== CHLRE_17g721450v5 (Uncharacterized protein) in Chlamydomonas reinhardtii ==

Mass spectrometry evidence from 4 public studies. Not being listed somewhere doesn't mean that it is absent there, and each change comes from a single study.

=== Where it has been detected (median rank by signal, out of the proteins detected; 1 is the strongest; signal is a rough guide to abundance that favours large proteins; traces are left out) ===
• cultured cells	rank 3300 of 5300 (3 studies, 1300 to 3500)

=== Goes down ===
• very low CO2 (24 h) vs high CO2, in wild type [Chlamydomonas reinhardtii CC-4349 cells grown photoautotrophically]: 2.3x (n=6)
• very low CO2 (24 h) vs high CO2, in CP12 deletion mutant [Chlamydomonas reinhardtii CC-4349 cells grown photoautotrophically]: 4.9x (n=6)

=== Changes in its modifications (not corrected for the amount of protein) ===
• S546 phosphorylation (CHLRE_17g721450v5): PetD ΔN vs wild type [Chlamydomonas reinhardtii cells]: 1.7x lower (n=4)